Drosophila melanogaster Succinate dehydrogenase [ubiquinone] iron-sulfur subunit, mitochondrial (SdhBL)

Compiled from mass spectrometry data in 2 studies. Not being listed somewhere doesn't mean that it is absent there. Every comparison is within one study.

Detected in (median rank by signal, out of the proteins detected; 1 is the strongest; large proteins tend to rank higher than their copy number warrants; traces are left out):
  testis  #580 of 5700 (1 study)

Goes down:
  indirect flight muscles of adult Drosophila melanogaster; salm knockdown vs wild type: 2.1× (n=2)

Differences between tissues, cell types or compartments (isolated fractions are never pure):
  Drosophila melanogaster; jump muscle vs flight muscle: 9.9× lower (n=2)